== Mus musculus Pwp1 (Periodic tryptophan protein 1 homolog) ==

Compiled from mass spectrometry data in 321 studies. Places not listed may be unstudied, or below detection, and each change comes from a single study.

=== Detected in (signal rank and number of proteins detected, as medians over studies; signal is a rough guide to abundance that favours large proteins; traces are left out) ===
  primary neurons	rank 340 of 9200 (1 study)
  cancer-associated fibroblasts	rank 480 of 5500 (1 study)
  retinal progenitor cells	rank 860 of 4700 (1 study)
  cardiac outflow tract	rank 1000 of 6200 (1 study)
  Neuro-2a cells	rank 1200 of 6900 (3 studies, 870 to 2100)
  neural stem cells	rank 970 of 4000 (3 studies, 940 to 2600)
  N9 microglia	rank 1300 of 6300 (1 study)
  primary myoblasts	rank 1200 of 5000 (2 studies, 740 to 1600)
  blood progenitor cells	rank 1500 of 8300 (1 study)
  leukemia stem cells	rank 1300 of 6100 (2 studies, 900 to 1600)
  activated B cells	rank 1500 of 7800 (2 studies, 1400 to 1600)
  head	rank 1300 of 5800 (1 study)
  pancreatic cancer organoids	rank 1300 of 5100 (1 study)
  MH22a cells	rank 1400 of 6300 (1 study)
  posterior presomitic mesoderm	rank 1600 of 7400 (1 study)
  activated CD4+ T cells	rank 1300 of 4600 (2 studies, 1000 to 1500)
  mammary tumor cells	rank 980 of 2700 (1 study)
  neural progenitor cells	rank 1300 of 4600 (2 studies, 1100 to 1500)
  somites	rank 1700 of 7500 (1 study)
  IMG microglial cells	rank 1700 of 7700 (2 studies, 1400 to 2000)
  CD4+ T cells	rank 1700 of 7100 (7 studies, 1500 to 2400)
  BV-2 cells	rank 1600 of 6100 (4 studies, 1300 to 1900)
  anterior presomitic mesoderm	rank 1800 of 7500 (1 study)
  NSC-34 cells	rank 1600 of 6300 (1 study)
  small cell lung cancer cells	rank 1600 of 5700 (1 study)
  AML cells	rank 1600 of 5600 (1 study)
  neuroblastoma tumor	rank 1900 of 8200 (2 studies, 1800 to 2100)
  gastruloids	rank 1500 of 5000 (1 study)
  bone marrow neutrophils	rank 1400 of 4100 (2 studies, 1300 to 1500)
  embryonic stem cells	rank 1500 of 4900 (26 studies, middle half 1300 to 2100)
  preCFU-E bone marrow progenitors	rank 1500 of 4400 (1 study)
  induced regulatory T cells	rank 1400 of 3800 (1 study)
  CD8+ T cells	rank 1800 of 6700 (11 studies, middle half 1500 to 2300)
  CLU177 cells	rank 1400 of 4100 (1 study)
  blastocyst	rank 1500 of 4400 (3 studies, 1300 to 2500)
  T cells	rank 1800 of 6100 (3 studies, 1700 to 1900)
  Ba/F3 cells	rank 1600 of 4900 (3 studies, 1400 to 1700)
  BMA3.1A7 cells	rank 1700 of 5500 (1 study)
  Th2 cells	rank 2100 of 7200 (2 studies, 1900 to 2200)
  spleen T cells	rank 1400 of 3300 (1 study)
  E0771 cells	rank 1900 of 6000 (1 study)
  C2C12 myoblasts	rank 1000 of 1700 (1 study)
  pancreatic epithelial cells	rank 1800 of 5400 (1 study)
  J774A.1 cells	rank 1900 of 5900 (1 study)
  reticulocytes	rank 1100 of 2000 (1 study)
  spinal cord neural stem cells	rank 1900 of 5400 (1 study)
  spinal cord stem cell cultures	rank 1800 of 4900 (1 study)
  mIMCD-3 cells	rank 1800 of 5100 (2 studies, 1500 to 2200)
  Hoxb8 progenitor cells	rank 1800 of 4800 (1 study)
  LM3 cells	rank 2000 of 5800 (1 study)
  lung adenocarcinoma cells	rank 1900 of 5500 (1 study)
  neocortex	rank 1900 of 5100 (1 study)
  LSK hematopoietic stem and progenitor cells	rank 1000 of 1500 (1 study)
  bone marrow inflammatory monocytes	rank 2200 of 6700 (1 study)
  pluripotent stem cells	rank 2200 of 7000 (1 study)
  thymus	rank 2400 of 7800 (3 studies, 1400 to 3100)
  cytotoxic T cells	rank 2200 of 6600 (5 studies, 1700 to 2700)
  NIH-3T3 cells	rank 1900 of 4900 (7 studies, 1300 to 3200)
  preMegE bone marrow progenitors	rank 1800 of 4200 (1 study)
  T-cell blasts	rank 1800 of 4100 (1 study)
  morula	rank 1800 of 4300 (2 studies, 1700 to 1900)
  immortalized bone marrow-derived macrophages	rank 1900 of 4400 (5 studies, 820 to 2000)
  activated splenocytes	rank 2000 of 5000 (1 study)
  iKras PDAC cells	rank 2100 of 5100 (1 study)
  lineage-negative bone marrow cells	rank 1800 of 4000 (1 study)
  lymph node T cells	rank 2400 of 7000 (1 study)
  immortalized macrophages	rank 2100 of 4900 (1 study)
  cortical neurons (Mus musculus with West Nile virus)	rank 2000 of 4800 (1 study)
  CGR8 cells	rank 2300 of 6000 (1 study)
  jejunum	rank 2600 of 7600 (2 studies, 1400 to 3800)
  embryonic cerebral cortex	rank 2200 of 5300 (1 study)
  embryo	rank 2300 of 5700 (1 study)
  tenocytes	rank 2400 of 6200 (1 study)
  bone marrow pro/pre-B cells	rank 2000 of 4200 (1 study)
  naive CD8+ T cells	rank 2100 of 4700 (2 studies, 1600 to 2600)
  gonadal white adipocytes	rank 2700 of 7600 (1 study)
  C2C12 cells	rank 2400 of 6100 (2 studies, 1900 to 2900)
  muscle satellite cells	rank 1600 of 2700 (1 study)
  skin fibroblasts	rank 2300 of 5400 (1 study)
  embryonic fibroblasts	rank 2400 of 5900 (22 studies, middle half 1800 to 2800)
  naive CD4+ T cells	rank 2000 of 3800 (3 studies, 820 to 2000)
  spermatogonia	rank 2400 of 5900 (2 studies, 2100 to 2700)
  Hepa 1-6 cells	rank 2500 of 6100 (2 studies, 2300 to 2700)
  MutuDC cells	rank 2600 of 6400 (1 study)
  pancreatic cancer cells	rank 2700 of 7100 (1 study)
  muscle stem cells	rank 2700 of 6900 (1 study)
  kidney medullary cells	rank 2100 of 4200 (1 study)
  spermatocytes	rank 2700 of 7000 (1 study)
  ovary	rank 2800 of 6900 (2 studies, 2300 to 3200)
  pancreas	rank 2900 of 7400 (2 studies, 2800 to 2900)
  fibroblasts	rank 2700 of 6400 (2 studies, 2100 to 3200)
  mast cells	rank 2800 of 6600 (1 study)
  lung neutrophils	rank 2200 of 4000 (2 studies, 1800 to 2500)
  B cells	rank 2900 of 6800 (2 studies, 2700 to 3000)
  LLC cells	rank 2600 of 5500 (1 study)
  RAW264.7 cells	rank 2500 of 5300 (3 studies, 1800 to 2600)
  pre-B cells	rank 1900 of 3000 (2 studies, 1900 to 2000)
  retina	rank 3100 of 7300 (3 studies, 3000 to 3400)
  calvaria	rank 2400 of 4600 (1 study)
  spleen B cells	rank 2800 of 5900 (2 studies, 2300 to 3200)
  ML-1 cells	rank 3100 of 7000 (1 study)
  calvarial osteoblasts	rank 2600 of 4800 (1 study)
  hepatoma cells	rank 3400 of 8600 (1 study)
  forearm bone	rank 3000 of 6400 (1 study)
  marginal zone B cells	rank 2700 of 4900 (1 study)
  splenic marginal zone B cells	rank 2700 of 4900 (1 study)
  microglia	rank 3000 of 6200 (7 studies, 890 to 4000)
  cortical neurons	rank 3100 of 6500 (4 studies, 2100 to 5600)
  spinal cord macrophages	rank 3500 of 8400 (1 study)
  colon epithelial cells	rank 3000 of 6200 (2 studies, 2000 to 4100)
  fetal liver HSPCs	rank 2200 of 3300 (1 study)
  liver-recruited macrophages	rank 2600 of 4600 (1 study)
  cultured microglia	rank 3300 of 7000 (1 study)
  Pfa1 cells	rank 2500 of 4100 (1 study)
  bone marrow	rank 3400 of 7600 (2 studies, 3100 to 3800)
  hematopoietic progenitor cells	rank 3200 of 6600 (1 study)
  pericytes	rank 2800 of 5000 (1 study)
  lung fibroblasts	rank 3400 of 7100 (1 study)
  Hoxb8-derived neutrophils	rank 2500 of 3900 (1 study)
  hepatocytes	rank 3400 of 7100 (2 studies, 3100 to 3700)
  bEnd.3 cells	rank 3000 of 5600 (1 study)
  intestinal epithelial cells	rank 3500 of 7300 (1 study)
  femur	rank 3200 of 6200 (1 study)
  pelvis	rank 3200 of 6100 (1 study)
  epididymal white adipose tissue	rank 3200 of 6200 (3 studies, 2800 to 5000)
  cortical astrocytes	rank 3300 of 6500 (1 study)
  Th17 cells	rank 3200 of 6000 (1 study)
  colon epithelium (Mus musculus with Citrobacter rodentium)	rank 3300 of 6300 (1 study)
  Paneth cells	rank 2900 of 4600 (1 study)
  podocytes	rank 3700 of 7400 (1 study)
  blood myeloid cells	rank 3400 of 6000 (1 study)
  spleen	rank 3800 of 7500 (9 studies, middle half 2700 to 3900)
  preosteoclasts	rank 3300 of 5600 (1 study)
  large intestine	rank 3700 of 7300 (1 study)
  Hoxb8-derived macrophages	rank 3100 of 5100 (2 studies, 2900 to 3400)
  Paneth cells (Mus musculus with Salmonella enterica)	rank 3000 of 4600 (1 study)
  small intestine	rank 3400 of 6000 (2 studies, 2300 to 4600)
  lung tumor	rank 3300 of 5500 (1 study)
  B16-F10 cells	rank 3800 of 7400 (1 study)
  pancreatic islets	rank 4100 of 8400 (3 studies, 3800 to 4600)
  gonadal adipose tissue	rank 3600 of 6400 (1 study)
  macrophages	rank 3400 of 5500 (2 studies, 3300 to 3400)
  embryo head	rank 4000 of 7400 (1 study)
  liver	rank 3700 of 6500 (27 studies, middle half 3000 to 4400)
  B16 cells	rank 3500 of 5600 (1 study)
  heart	rank 3200 of 4800 (3 studies, 3200 to 4700)
  intestinal organoids	rank 3400 of 5300 (2 studies, 2600 to 4200)
  lung	rank 3900 of 7000 (7 studies, 1900 to 5400)
  skeletal muscle	rank 3200 of 4600 (3 studies, 2400 to 4200)
  cerebral cortex	rank 3900 of 6800 (1 study)
  kidney	rank 4200 of 7500 (4 studies, 3600 to 5000)
  γδT17 cells	rank 3700 of 6100 (1 study)
  striatum	rank 4500 of 8800 (1 study)
  peritoneal macrophages	rank 4000 of 6800 (1 study)
  bone marrow-derived macrophages	rank 3900 of 6200 (6 studies, 2200 to 4100)
  mini-oocytes	rank 3900 of 6000 (1 study)
  ileum	rank 3900 of 6100 (1 study)
  stomach	rank 4400 of 7700 (3 studies, 4300 to 4700)
  colon	rank 4900 of 9400 (2 studies, 4200 to 5500)
  distal colon	rank 4000 of 6000 (1 study)
  intestine	rank 4600 of 7600 (3 studies, 1500 to 4600)
  proximal colon	rank 4100 of 5900 (1 study)
  hippocampal neurons	rank 4800 of 8000 (1 study)
  brain	rank 4800 of 8100 (6 studies, 3600 to 6100)
  kidney glomerulus	rank 5000 of 8800 (1 study)
  subcutaneous white adipose tissue	rank 4500 of 7100 (2 studies, 3900 to 5100)
  hippocampus	rank 4400 of 6700 (2 studies, 3300 to 5600)
  thoracic aorta	rank 4800 of 7900 (1 study)
  testis	rank 5000 of 8400 (3 studies, 4800 to 5700)
  glomeruli	rank 5400 of 9700 (1 study)
  round spermatids	rank 4600 of 7000 (1 study)
  glomerulus	rank 4400 of 6300 (1 study)
  brown adipose tissue	rank 4900 of 7900 (1 study)
  visceral adipose tissue	rank 5200 of 8700 (1 study)
  kidney tubules	rank 4600 of 6600 (1 study)
  thalamus	rank 5300 of 8800 (1 study)
  subcutaneous adipose tissue	rank 5500 of 8700 (1 study)
  MIN6 cells	rank 5800 of 8300 (1 study)

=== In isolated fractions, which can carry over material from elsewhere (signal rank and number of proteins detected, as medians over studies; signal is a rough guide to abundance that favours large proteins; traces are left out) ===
  pluripotent stem cells, chromatin	rank 790 of 5600 (1 study)
  embryonic stem cells, chromatin	rank 700 of 3500 (5 studies, 590 to 840)
  embryonic stem cells, nucleus	rank 950 of 4900 (2 studies, 830 to 1100)
  embryonic stem cells, mitotic chromosomes	rank 840 of 3100 (1 study)
  epiblast stem cells, chromatin	rank 950 of 4000 (1 study)
  mesothelial cells, cytosol	rank 980 of 4200 (1 study)
  early differentiated embryonic stem cells, chromatin	rank 1000 of 4200 (1 study)
  bone marrow neutrophils, neutrophil extracellular traps	rank 1100 of 4600 (1 study)
  C2C12 cells, nucleus	rank 1300 of 5800 (1 study)
  embryonic stem cells, nuclear extract	rank 1100 of 3800 (1 study)
  hippocampus, cytosol	rank 1700 of 7800 (1 study)
  cerebral cortex, cytosol	rank 1900 of 8200 (1 study)
  bone marrow, cytoplasm	rank 1900 of 7300 (1 study)

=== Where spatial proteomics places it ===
  cytoplasm (UniProt gives nucleus and nucleolus)	liver

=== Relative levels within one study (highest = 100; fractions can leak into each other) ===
  blastocyst 100, 4-cell embryo 50, morula 50, 8-cell embryo 44, down to late 2-cell embryo 7
  BV-2 cells 100, microglia 41, cultured microglia 29
  small intestine 100, skeletal muscle 86, liver 85, heart 56, down to brain 34
  fractions of neural stem cells: cytosol 100, whole 59, nucleus 40

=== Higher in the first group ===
  primary B cells from mouse lymph nodes, activated in culture | LPS + IL-4 stimulation vs naive | 2.7-fold (n=3)
  primary B cells from mouse lymph nodes | activated vs naive | 2.2-fold (n=3)
  CD19+ B cells sorted from lymph nodes of adult C57BL/6 mice | LPS and IL-4 (24 h) vs naive | 2.4-fold (n=3)
  B cells purified from lymph nodes of adult C57BL/6 mice | anti-CD40 (40 h) vs naive | 1.6-fold (n=3)
  B cells purified from lymph nodes of adult C57BL/6 mice | anti-CD40 + IL-4 (40 h) vs naive | 1.7-fold (n=3)
  B cells purified from lymph nodes of adult C57BL/6 mice | anti-IgM (40 h) vs naive | 2.3-fold (n=3)
  B cells purified from lymph nodes of adult C57BL/6 mice | anti-IgM + anti-CD40 (40 h) vs naive | 2.6-fold (n=3); this study has 2 more such comparisons
  blastocysts from C57BL/6J female x PWK/PhJ male mice, cultured in vitro from 8-cell embryos vs full-grown oocytes of C57BL/6J female mice | blastocyst vs full-grown oocyte | quantified only in Blastocyst (n=2)
  CD8+ T cells from wild-type mice | CD3/CD28 stimulation for 48 h vs not stimulated, Foxk1 knockout | 1.8-fold (n=4)
  EpCAM+ colonic epithelial cells sorted from distal colon of C57BL/6 mice | wild-type C. rodentium-attached cells (6 dpi) vs uninfected | 1.9-fold (n=3)
  EpCAM+ colonic epithelial cells sorted from distal colon of C57BL/6 mice | CRM12 C. rodentium-attached cells (6 dpi) vs uninfected | 1.8-fold (n=3)
  mouse embryonic fibroblasts and early iPSC colonies during reprogramming with Yamanaka factors | day 3 vs day 0 of reprogramming, wild-type | 1.9-fold (n=3)
  heart tissue of mice | heterozygous Chchd10 mutant knock-in vs wild type | 1.4-fold (n=4)
  inguinal white adipose tissue of adult male C57BL/6J mice | high-fat diet-induced obesity vs chow-fed control | 3.1-fold (n=5)
  intestinal epithelial cells isolated from the colon of mice | wild-type Citrobacter rodentium infection vs uninfected | 1.4-fold (n=2)
  naive CD4+ T cells purified from spleens of mice | 24 h activation with anti-CD3/CD28 vs resting, young mice | 2-fold (n=3)
  primary hepatocytes isolated from liver of adult male C57BL/6NTac mice and 2D-cultured vs liver of adult male C57BL/6NTac mice | 24 h 2D culture of primary hepatocytes vs whole liver | 2.1-fold (n=8)
  sorted male germ cells from mouse testis | round spermatids vs late diplotene spermatocytes | 1.7-fold (n=3)

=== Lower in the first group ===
  secreted proteins in concentrated culture supernatant of mouse 9091 pancreatic cancer cells | trametinib plus nintedanib (7 days) vs untreated | 1.7-fold (n=3)
  splenic follicular B cells from mice, sorted and activated in culture with anti-IgM and IL-4 for 24 h | Myc knockout vs control | 1.6-fold (n=3)
  single pre-implantation mouse embryos | mTOR inhibitor (5 days) vs normal E4.5 | 2.2-fold (n=4)
  brain of C57BL/6J mice | 4 weeks vs 1 week of age | 1.7-fold (n=9)
  neutrophils differentiated from mouse Hoxb8 cells for 4 days vs mouse Hoxb8 cell-derived progenitors, before differentiation | day 4 neutrophils vs day 0 progenitors, control cells | 1.6-fold (n=3)
  mini-gut organoids grown from mouse Lgr5+ intestinal stem cells in Matrigel | differentiated enterocyte-like state (Wnt inhibition with IWP-2) vs crypt-like state (Wnt stimulation with CHIR99021) | 1.9-fold (n=3)
  mini-gut organoids grown in Matrigel from mouse Lgr5+ intestinal stem cells | differentiated (Wnt inhibition, IWP-2) vs crypt-like (Wnt stimulation, CHIR99021) | 1.9-fold (n=3)
  kidney of C57BL/6J mice | 4 weeks vs 1 week of age | 1.9-fold (n=10)
  leukemia stem cell-enriched GFP+Kit+ bone marrow cells from mice transplanted with LSK cells transduced with an oncogene | AML1-ETO-driven vs MLL-AF9-driven leukemia | 2-fold (n=4)
  cultured primary mouse mast cells | IgE, IL-4 and IL-33 vs untreated | 1.5-fold (n=4)
  mouse MH22a hepatoma cells | tirapazamine-resistant subline (kept in 5 µM tirapazamine) vs parental line | 1.5-fold (n=3)
  mouse NIH-3T3 fibroblasts | valinomycin with oleic acid vs valinomycin alone | quantified only in Valinomycin (n=3)
  oocytes isolated from mouse ovaries | postnatal day 5 vs day 2 | 2.1-fold (n=6)
  sorted male germ cells from mouse testis | zygotene vs leptotene spermatocytes | 2.1-fold (n=3)
  sorted male germ cells from mouse testis | early diplotene vs late pachytene spermatocytes | 4.3-fold (n=3)

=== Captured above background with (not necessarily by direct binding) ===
  affinity pull-downs from cultured mouse cells | FUS pull-down vs control pull-down | 9.5-fold (n=4)
  anti-FLAG pull-downs from culture supernatant of mouse SIM-A9 microglial cells with doxycycline-induced HMGB1 expression | p3xFlag-HMGB1 pull-down vs non-tagged HMGB1 control, both LPS-treated | 2.2-fold (n=3)

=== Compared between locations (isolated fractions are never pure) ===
  extracellular vesicles from mouse 4T1 breast cancer cells | MoVes vs small EVs | 1.8-fold lower (n=3)
  Mus musculus | dorsal spinal cord vs dorsal root ganglia | 3.4-fold higher (n=6)
  mouse neural stem cells | nucleus vs cytosol | 2.5-fold lower (n=4)
  Mus musculus T-cell blasts | TIS vs parental cell lysate | 1.7-fold lower (n=3)
  Mus musculus T-cell blasts | exosomes vs parental cell lysate | 2.7-fold lower (n=3)

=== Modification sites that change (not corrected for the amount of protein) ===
  S49 phosphorylation (Q99LL5): mouse Ba/F3 pro-B cells expressing JAK2 | JAK2 V617F vs wild-type JAK2, both untreated | 2.5-fold higher (n=4)
  S493 phosphorylation (Q99LL5): mouse Ba/F3 pro-B cells expressing JAK2 | EPO vs untreated, wild-type JAK2 | 2.4-fold lower (n=4)
  S493 phosphorylation (Q99LL5): mouse Ba/F3 pro-B cells expressing JAK2 V617F | Ybx1 shRNA knockdown vs non-targeting shRNA | 1.8-fold higher (n=4)